Cavia porcellus SWAP70 (PH domain-containing protein)

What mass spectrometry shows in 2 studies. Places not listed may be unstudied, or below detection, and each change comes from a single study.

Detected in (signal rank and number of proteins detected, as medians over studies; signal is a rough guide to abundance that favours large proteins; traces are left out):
- choroid | #410 of 6700 (1 study)
- sclera | #640 of 6100 (1 study)
- retina | #920 of 6600 (1 study)

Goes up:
- left ventricle free wall of guinea pig hearts; aortic constriction plus isoproterenol heart failure vs sham control: 1.3× (n=4)